**lancl2, LanC lantibiotic synthetase component C-like 2 (bacterial), Danio rerio [A2RUX2]**

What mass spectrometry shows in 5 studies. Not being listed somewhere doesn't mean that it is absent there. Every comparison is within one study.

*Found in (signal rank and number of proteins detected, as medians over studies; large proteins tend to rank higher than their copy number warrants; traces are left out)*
• ventricle: rank 2300 of 5000 (1 study)
• atrium: rank 2600 of 5300 (1 study)
• embryo: rank 2700 of 5700 (2 studies, 1900 to 3600)
• liver: rank 3400 of 5200 (1 study)
• larval trunk: rank 4700 of 6800 (1 study)